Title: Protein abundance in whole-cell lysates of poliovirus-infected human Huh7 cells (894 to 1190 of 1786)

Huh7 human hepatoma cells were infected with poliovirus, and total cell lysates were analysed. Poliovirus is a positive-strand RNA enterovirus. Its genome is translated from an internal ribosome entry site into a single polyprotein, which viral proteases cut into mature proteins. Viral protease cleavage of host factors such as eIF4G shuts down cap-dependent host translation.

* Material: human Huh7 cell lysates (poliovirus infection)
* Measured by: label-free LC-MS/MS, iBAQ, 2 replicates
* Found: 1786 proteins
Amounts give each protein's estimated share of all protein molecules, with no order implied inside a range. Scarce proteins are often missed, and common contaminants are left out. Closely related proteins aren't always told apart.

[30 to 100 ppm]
* AAAS Aladin [Q9NRG9]
* ABCB6/BPIFA1 ATP-binding cassette sub-family B member 6 [Q9NP58]
* ABCE1 ATP-binding cassette sub-family E member 1 [P61221]
* ABHD12 Lysophosphatidylserine lipase ABHD12 [Q8N2K0]
* ACOT7 Cytosolic acyl coenzyme A thioester hydrolase [O00154]
* ACTL6A Actin-like protein 6A [O96019]
* ACTN1 Alpha-actinin-1 [P12814]
* ACTR1A Alpha-centractin [P61163]
* AGT Angiotensinogen [P01019]
* AK6 Adenylate kinase isoenzyme 6 [Q9Y3D8]
* AKR1A1 Aldo-keto reductase family 1 member A1 [P14550]
* AKR1B1 Aldo-keto reductase family 1 member B1 [P15121]
* AKR7A2 Aflatoxin B1 aldehyde reductase member 2 [O43488]
* ALDH7A1 Alpha-aminoadipic semialdehyde dehydrogenase [P49419]
* ANP32B Acidic leucine-rich nuclear phosphoprotein 32 family member B [Q92688]
* ARCN1 Coatomer subunit delta [P48444]
* ARF5 ADP-ribosylation factor 5 [P84085]
* ARF6 ADP-ribosylation factor 6 [P62330]
* ARL1 ADP-ribosylation factor-like protein 1 [P40616]
* ARL8B/ARL8A ADP-ribosylation factor-like protein 8B [Q9NVJ2]
* ARPC1B Actin-related protein 2/3 complex subunit 1B [O15143]
* ARPC2 Actin-related protein 2/3 complex subunit 2 [O15144]
* ARPC4 Actin-related protein 2/3 complex subunit 4 [P59998]
* ARPC5 Actin-related protein 2/3 complex subunit 5 [O15511]
* ASF1A Histone chaperone ASF1A [Q9Y294]
* BCAM Basal cell adhesion molecule [P50895]
* BCAP31 B-cell receptor-associated protein 31 [P51572]
* BCAS2 Pre-mRNA-splicing factor SPF27 [O75934]
* BCL2L13 Bcl-2-like protein 13 [Q9BXK5]
* BIN1 Myc box-dependent-interacting protein 1 [O00499]
* BLM/RARS1 RecQ-like DNA helicase BLM [P54132]
* BLVRA Biliverdin reductase A [P53004]
* BOP1 Ribosome biogenesis protein BOP1 [Q14137]
* BTF3L4 Transcription factor BTF3 homolog 4 [Q96K17]
* BUB1B Mitotic checkpoint serine/threonine-protein kinase BUB1 beta [O60566]
* CAND1 Cullin-associated NEDD8-dissociated protein 1 [Q86VP6]
* CAPG Macrophage-capping protein [P40121]
* CAPNS1 Calpain small subunit 1 [P04632]
* CD276 CD276 antigen [Q5ZPR3]
* CELF1 CUGBP Elav-like family member 1 [Q92879]
* CHAT/NDUFS1 Choline O-acetyltransferase [P28329]
* CISH Cytokine-inducible SH2-containing protein [Q9NSE2]
* CLCC1 Chloride channel CLIC-like protein 1 [Q96S66]
* CLEC3B Tetranectin [P05452]
* CLPTM1 Putative lipid scramblase CLPTM1 [O96005]
* CLTB Clathrin light chain B [P09497]
* CNDP2 Cytosolic non-specific dipeptidase [Q96KP4]
* COL4A2 Collagen alpha-2(IV) chain [P08572]
* COPA Coatomer subunit alpha [P53621]
* COPB1 Coatomer subunit beta [P53618]
* COPS8 COP9 signalosome complex subunit 8 [Q99627]
* COPS9 COP9 signalosome complex subunit 9 [Q8WXC6]
* CPSF6 Cleavage and polyadenylation specificity factor subunit 6 [Q16630]
* CPSF7 Cleavage and polyadenylation specificity factor subunit 7 [Q8N684]
* CSDE1 Cold shock domain-containing protein E1 [O75534]
* CSNK1D/IDH2 Casein kinase I isoform delta [P48730]
* CTBP1 C-terminal-binding protein 1 [Q13363]
* CTSA Lysosomal protective protein [P10619]
* CXADR Coxsackievirus and adenovirus receptor [P78310]
* CYP51A1 Lanosterol 14-alpha demethylase [Q16850]
* DDX1 ATP-dependent RNA helicase DDX1 [Q92499]
* DDX24 ATP-dependent RNA helicase DDX24 [Q9GZR7]
* DDX6 Probable ATP-dependent RNA helicase DDX6 [P26196]
* DEK Protein DEK [P35659]
* DERL1 Derlin-1 [Q9BUN8]
* DHRS7 Dehydrogenase/reductase SDR family member 7 [Q9Y394]
* DNAJC3 DnaJ homolog subfamily C member 3 [Q13217]
* DNAJC7 DnaJ homolog subfamily C member 7 [Q99615]
* DNAJC9 DnaJ homolog subfamily C member 9 [Q8WXX5]
* DPP4 Dipeptidyl peptidase 4 [P27487]
* DRG1 Developmentally-regulated GTP-binding protein 1 [Q9Y295]
* DYNC1H1 Cytoplasmic dynein 1 heavy chain 1 [Q14204]
* EBNA1BP2 Probable rRNA-processing protein EBP2 [Q99848]
* EDF1 Endothelial differentiation-related factor 1 [O60869]
* EFTUD2 116 kDa U5 small nuclear ribonucleoprotein component [Q15029]
* EIF2S2 Eukaryotic translation initiation factor 2 subunit 2 [P20042]
* EIF3C/EIF3CL Eukaryotic translation initiation factor 3 subunit C [Q99613]
* EIF3K Eukaryotic translation initiation factor 3 subunit K [Q9UBQ5]
* EIF3L Eukaryotic translation initiation factor 3 subunit L [Q9Y262]
* EIF4G1 Eukaryotic translation initiation factor 4 gamma 1 [Q04637]
* EIF5 Eukaryotic translation initiation factor 5 [P55010]
* ELAC2 Zinc phosphodiesterase ELAC protein 2 [Q9BQ52]
* ELOVL3 Very long chain fatty acid elongase 3 [Q9HB03]
* ENAH Protein enabled homolog [Q8N8S7]
* EPCAM Epithelial cell adhesion molecule [P16422]
* EPHA2 Ephrin type-A receptor 2 [P29317]
* ERLEC1 Endoplasmic reticulum lectin 1 [Q96DZ1]
* ERLIN1 Erlin-1 [O75477]
* ERO1A ERO1-like protein alpha [Q96HE7]
* ETV4/GPD2 ETS translocation variant 4 [P43268]
* EXOSC2 Exosome complex component RRP4 [Q13868]
* FARSA Phenylalanine--tRNA ligase alpha subunit [Q9Y285]
* FARSB Phenylalanine--tRNA ligase beta subunit [Q9NSD9]
* FBL rRNA 2'-O-methyltransferase fibrillarin [P22087]
* FDPS Farnesyl pyrophosphate synthase [P14324]
* FIP1L1 Pre-mRNA 3'-end-processing factor FIP1 [Q6UN15]
* FKBP10 Peptidyl-prolyl cis-trans isomerase FKBP10 [Q96AY3]
* FKBP8 Peptidyl-prolyl cis-trans isomerase FKBP8 [Q14318]
* FN1 Fibronectin [P02751]
* G3BP2 Ras GTPase-activating protein-binding protein 2 [Q9UN86]
* G6PD Glucose-6-phosphate 1-dehydrogenase [P11413]
* GAA Lysosomal alpha-glucosidase [P10253]
* GABRA1/DARS1 Gamma-aminobutyric acid receptor subunit alpha-1 [P14867]
* GAK Cyclin-G-associated kinase [O14976]
* GALNT2 Polypeptide N-acetylgalactosaminyltransferase 2 [Q10471]
* GATA3 Trans-acting T-cell-specific transcription factor GATA-3 [P23771]
* GDI1 Rab GDP dissociation inhibitor alpha [P31150]
* GET3 ATPase GET3 [O43681]
* GLCE/GLS D-glucuronyl C5-epimerase [O94923]
* GPC4 Glypican-4 [O75487]
* GSTK1 Glutathione S-transferase kappa 1 [Q9Y2Q3]
* GSTM3 Glutathione S-transferase Mu 3 [P21266]
* GTF2I General transcription factor II-I [P78347]
* H1-2 Histone H1.2 [P16403]
* HADH/DDR2 Hydroxyacyl-coenzyme A dehydrogenase, mitochondrial [Q16836]
* HDAC1 Histone deacetylase 1 [Q13547]
* HDHD5 Haloacid dehalogenase-like hydrolase domain-containing 5 [Q9BXW7]
* HEBP1 Heme-binding protein 1 [Q9NRV9]
* HEXB Beta-hexosaminidase subunit beta [P07686]
* HNMT Histamine N-methyltransferase [P50135]
* HNRNPH2 Heterogeneous nuclear ribonucleoprotein H2 [P55795]
* HNRNPR Heterogeneous nuclear ribonucleoprotein R [O43390]
* HP1BP3 Heterochromatin protein 1-binding protein 3 [Q5SSJ5]
* HSD17B12 Very-long-chain 3-oxoacyl-CoA reductase [Q53GQ0]
* ICAM1 Intercellular adhesion molecule 1 [P05362]
* IDH3B Isocitrate dehydrogenase [NAD] subunit beta, mitochondrial [O43837]
* IFI30 Gamma-interferon-inducible lysosomal thiol reductase [P13284]
* IMPA1 Inositol monophosphatase 1 [P29218]
* IPO7 Importin-7 [O95373]
* ISCU/RBSN Iron-sulfur cluster assembly enzyme ISCU [Q9H1K1]
* KPNA3 Importin subunit alpha-4 [O00505]
* KPNA6 Importin subunit alpha-7 [O60684]
* LAMB1 Laminin subunit beta-1 [P07942]
* LBR Delta(14)-sterol reductase LBR [Q14739]
* LCAT/OAT Phosphatidylcholine-sterol acyltransferase [P04180]
* LGALS8 Galectin-8 [O00214]
* LMNB2 Lamin-B2 [Q03252]
* LNPK Endoplasmic reticulum junction formation protein lunapark [Q9C0E8]
* LPP Lipoma-preferred partner [Q93052]
* LSM12 Protein LSM12 [Q3MHD2]
* LSM7 U6 snRNA-associated Sm-like protein LSm7 [Q9UK45]
* LSS Lanosterol synthase [P48449]
* LUC7L2/FMC1 Putative RNA-binding protein Luc7-like 2 [Q9Y383]
* LYPLA1 Acyl-protein thioesterase 1 [O75608]
* LYPLA2 Acyl-protein thioesterase 2 [O95372]
* M6PR Cation-dependent mannose-6-phosphate receptor [P20645]
* MAOB Amine oxidase [flavin-containing] B [P27338]
* MAP2K1/MAP2K2 Dual specificity mitogen-activated protein kinase kinase 1 [Q02750]
* MAPK1 Mitogen-activated protein kinase 1 [P28482]
* MCM3 DNA replication licensing factor MCM3 [P25205]
* METAP1 Methionine aminopeptidase 1 [P53582]
* MIXL1 Homeobox protein MIXL1 [Q9H2W2]
* MOGS Mannosyl-oligosaccharide glucosidase [Q13724]
* MPST 3-mercaptopyruvate sulfurtransferase [P25325]
* MTAP S-methyl-5'-thioadenosine phosphorylase [Q13126]
* NACA Nascent polypeptide-associated complex subunit alpha, muscle-specific form [E9PAV3]
* NANS N-acetylneuraminate-9-phosphate synthase [Q9NR45]
* NAPA Alpha-soluble NSF attachment protein [P54920]
* NAXE NAD(P)H-hydrate epimerase [Q8NCW5]
* NCEH1 Neutral cholesterol ester hydrolase 1 [Q6PIU2]
* NDRG2 Protein NDRG2 [Q9UN36]
* NDUFA10/NDUFC2 NADH dehydrogenase [ubiquinone] 1 alpha subcomplex subunit 10, mitochondrial [O95299]
* NDUFV1/TSC2 NADH dehydrogenase [ubiquinone] flavoprotein 1, mitochondrial [P49821]
* NECTIN2 Nectin-2 [Q92692]
* NEU1 Sialidase-1 [Q99519]
* NHP2 H/ACA ribonucleoprotein complex subunit 2 [Q9NX24]
* NOMO2/NOMO3 BOS complex subunit NOMO2 [Q5JPE7]
* NOP16 Nucleolar protein 16 [Q9Y3C1]
* NOP2 28S rRNA (cytosine(4447)-C(5))-methyltransferase [P46087]
* NOP56 Nucleolar protein 56 [O00567]
* NOP58 Nucleolar protein 58 [Q9Y2X3]
* NPTN Neuroplastin [Q9Y639]
* NR2C1 Nuclear receptor subfamily 2 group C member 1 [P13056]
* NUBPL Iron-sulfur cluster transfer protein NUBPL [Q8TB37]
* NUCB2 Nucleobindin-2 [P80303]
* NUP155 Nuclear pore complex protein Nup155 [O75694]
* NUP35 Nucleoporin NUP35 [Q8NFH5]
* PAFAH1B1 Platelet-activating factor acetylhydrolase IB subunit beta [P43034]
* PARP1 Poly [ADP-ribose] polymerase 1 [P09874]
* PCNP PEST proteolytic signal-containing nuclear protein [Q8WW12]
* PDCD6 Programmed cell death protein 6 [O75340]
* PDLIM7 PDZ and LIM domain protein 7 [Q9NR12]
* PEF1 Peflin [Q9UBV8]
* PEG10 Retrotransposon-derived protein PEG10 [Q86TG7]
* PGM3 Phosphoacetylglucosamine mutase [O95394]
* PGRMC2 Membrane-associated progesterone receptor component 2 [O15173]
* PIP4K2C Phosphatidylinositol 5-phosphate 4-kinase type-2 gamma [Q8TBX8]
* PITPNB Phosphatidylinositol transfer protein beta isoform [P48739]
* PLA2G12B Group XIIB secretory phospholipase A2-like protein [Q9BX93]
* PNP Purine nucleoside phosphorylase [P00491]
* POFUT1 GDP-fucose protein O-fucosyltransferase 1 [Q9H488]
* POLR2H DNA-directed RNA polymerases I, II, and III subunit RPABC3 [P52434]
* PPP1CC Serine/threonine-protein phosphatase PP1-gamma catalytic subunit [P36873]
* PPP1R7 Protein phosphatase 1 regulatory subunit 7 [Q15435]
* PPT2 Lysosomal thioesterase PPT2 [Q9UMR5]
* PRKCH Protein kinase C eta type [P24723]
* PROX1 Prospero homeobox protein 1 [Q92786]
* PRPS1/PRPS1L1/PRPS2 Ribose-phosphate pyrophosphokinase 1 [P60891]
* PRRC1 Protein PRRC1 [Q96M27]
* PRXL2A Peroxiredoxin-like 2A [Q9BRX8]
* PSMC1 26S proteasome regulatory subunit 4 [P62191]
* PSMD1 26S proteasome non-ATPase regulatory subunit 1 [Q99460]
* PSMD12 26S proteasome non-ATPase regulatory subunit 12 [O00232]
* PSMD3 26S proteasome non-ATPase regulatory subunit 3 [O43242]
* PSMD7 26S proteasome non-ATPase regulatory subunit 7 [P51665]
* PTGES2 Prostaglandin E synthase 2 [Q9H7Z7]
* PTGR1 Prostaglandin reductase 1 [Q14914]
* PWP1 Periodic tryptophan protein 1 homolog [Q13610]
* QARS1 Glutamine--tRNA ligase [P47897]
* QDPR Dihydropteridine reductase [P09417]
* RAB10 Ras-related protein Rab-10 [P61026]
* RAB3B Ras-related protein Rab-3B [P20337]
* RAE1 mRNA export factor RAE1 [P78406]
* RALA/RALB Ras-related protein Ral-A [P11233]
* RBM28 RNA-binding protein 28 [Q9NW13]
* RBMS1/LMOD1 RNA-binding motif, single-stranded-interacting protein 1 [P29558]
* RCE1 CAAX prenyl protease 2 [Q9Y256]
* RERE/SUCLA2 Arginine-glutamic acid dipeptide repeats protein [Q9P2R6]
* RNPS1 RNA-binding protein with serine-rich domain 1 [Q15287]
* RPA1 Replication protein A 70 kDa DNA-binding subunit [P27694]
* RPA2 Replication protein A 32 kDa subunit [P15927]
* RRAS2 Ras-related protein R-Ras2 [P62070]
* RRP1/MARS1 Ribosomal RNA processing protein 1 homolog A [P56182]
* RRS1 Ribosome biogenesis regulatory protein homolog [Q15050]
* SACM1L Phosphatidylinositol-3-phosphatase SAC1 [Q9NTJ5]
* SCAMP2 Secretory carrier-associated membrane protein 2 [O15127]
* SCAMP3 Secretory carrier-associated membrane protein 3 [O14828]
* SCCPDH Saccharopine dehydrogenase-like oxidoreductase [Q8NBX0]
* SEC61A1 Protein transport protein Sec61 subunit alpha isoform 1 [P61619]
* SEC61B Protein transport protein Sec61 subunit beta [P60468]
* SEC62 Translocation protein SEC62 [Q99442]
* SEPTIN9 Septin-9 [Q9UHD8]
* SF3A3 Splicing factor 3A subunit 3 [Q12874]
* SF3B2 Splicing factor 3B subunit 2 [Q13435]
* SFN 14-3-3 protein sigma [P31947]
* SH3GL1/SH3GL2 Endophilin-A2 [Q99961]
* SIGMAR1 Sigma non-opioid intracellular receptor 1 [Q99720]
* SLC1A5 Neutral amino acid transporter B(0) [Q15758]
* SLC25A11 Mitochondrial 2-oxoglutarate/malate carrier protein [Q02978]
* SLC25A20 Mitochondrial carnitine/acylcarnitine carrier protein [O43772]
* SMAP Small acidic protein [O00193]
* SMARCC1 SWI/SNF complex subunit SMARCC1 [Q92922]
* SMIM20 Small integral membrane protein 20 [Q8N5G0]
* SNRNP200 U5 small nuclear ribonucleoprotein 200 kDa helicase [O75643]
* SNRNP40 U5 small nuclear ribonucleoprotein 40 kDa protein [Q96DI7]
* SNRPB2 U2 small nuclear ribonucleoprotein B'' [P08579]
* SNURF SNRPN upstream reading frame protein [Q9Y675]
* SORD Sorbitol dehydrogenase [Q00796]
* SPCS3 Signal peptidase complex subunit 3 [P61009]
* SRI Sorcin [P30626]
* SRPRA Signal recognition particle receptor subunit alpha [P08240]
* SRRT Serrate RNA effector molecule homolog [Q9BXP5]
* SSRP1 FACT complex subunit SSRP1 [Q08945]
* STAT1 Signal transducer and activator of transcription 1-alpha/beta [P42224]
* STBD1 Starch-binding domain-containing protein 1 [O95210]
* STX12 Syntaxin-12 [Q86Y82]
* SUMF2 Inactive C-alpha-formylglycine-generating enzyme 2 [Q8NBJ7]
* SUPT16H FACT complex subunit SPT16 [Q9Y5B9]
* TBCB Tubulin-folding cofactor B [Q99426]
* TCEA1 Transcription elongation factor A protein 1 [P23193]
* TECR Very-long-chain enoyl-CoA reductase [Q9NZ01]
* TERF2IP Telomeric repeat-binding factor 2-interacting protein 1 [Q9NYB0]
* TIAL1 Nucleolysin TIAR [Q01085]
* TM9SF3 Transmembrane 9 superfamily member 3 [Q9HD45]
* TM9SF4 Transmembrane 9 superfamily member 4 [Q92544]
* TMED2 Transmembrane emp24 domain-containing protein 2 [Q15363]
* TMEM14B/ABHD10 Transmembrane protein 14B [Q9NUH8]
* TMEM33 Transmembrane protein 33 [P57088]
* TNPO1 Transportin-1 [Q92973]
* TOP1 DNA topoisomerase 1 [P11387]
* TOP2A DNA topoisomerase 2-alpha [P11388]
* TPP1 Tripeptidyl-peptidase 1 [O14773]
* TPR Nucleoprotein TPR [P12270]
* TRMT10C tRNA methyltransferase 10 homolog C [Q7L0Y3]
* TRMT112 Multifunctional methyltransferase subunit TRM112-like protein [Q9UI30]
* TST Thiosulfate sulfurtransferase [Q16762]
* TUBB2A Tubulin beta-2A chain [Q13885]
* TUBB4A Tubulin beta-4A chain [P04350]
* U2SURP U2 snRNP-associated SURP motif-containing protein [O15042]
* UBAP2L Ubiquitin-associated protein 2-like [Q14157]
* UBE2K Ubiquitin-conjugating enzyme E2 K [P61086]
* UBE2M NEDD8-conjugating enzyme Ubc12 [P61081]
* UMPS/PDHB Uridine 5'-monophosphate synthase [P11172]
* UROD Uroporphyrinogen decarboxylase [P06132]
* VAMP5 Vesicle-associated membrane protein 5 [O95183]
* VARS1 Valine--tRNA ligase [P26640]
* VBP1 Prefoldin subunit 3 [P61758]
* VPS35 Vacuolar protein sorting-associated protein 35 [Q96QK1]
* VSNL1 Visinin-like protein 1 [P62760]
* WDR12 Ribosome biogenesis protein WDR12 [Q9GZL7]
* WDR5 WD repeat-containing protein 5 [P61964]
* WFS1 Wolframin [O76024]
* XPO1 Exportin-1 [O14980]
* ZC3HAV1 Zinc finger CCCH-type antiviral protein 1 [Q7Z2W4]
* ZMPSTE24 CAAX prenyl protease 1 homolog [O75844]
* ZNF205 Transcriptional repressor RHIT [O95201]
* ZRANB2 Zinc finger Ran-binding domain-containing protein 2 [O95218]